## Trypanosoma cruzi Tubulin-specific chaperone A (Tc00.1047053508707.224)

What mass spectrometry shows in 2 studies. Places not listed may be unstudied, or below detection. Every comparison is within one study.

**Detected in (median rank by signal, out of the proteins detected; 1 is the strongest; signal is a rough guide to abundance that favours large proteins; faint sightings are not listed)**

cultured cells (Trypanosoma cruzi with Rattus norvegicus); #540 of 3100 (1 study)
cultured cells; #840 of 2600 (2 studies, 790 to 890)

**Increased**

Trypanosoma cruzi Sylvio X10 amastigotes purified from infected H9-C2 cardiomyocyte cultures vs Trypanosoma cruzi Sylvio X10 epimastigotes from axenic culture; amastigotes vs epimastigotes: 1.6× (n=4)
Trypanosoma cruzi Sylvio X10 cell culture-derived trypomastigotes from infected H9-C2 cardiomyocyte cultures vs Trypanosoma cruzi Sylvio X10 epimastigotes from axenic culture; cell-derived trypomastigotes vs epimastigotes: 1.4× (n=4)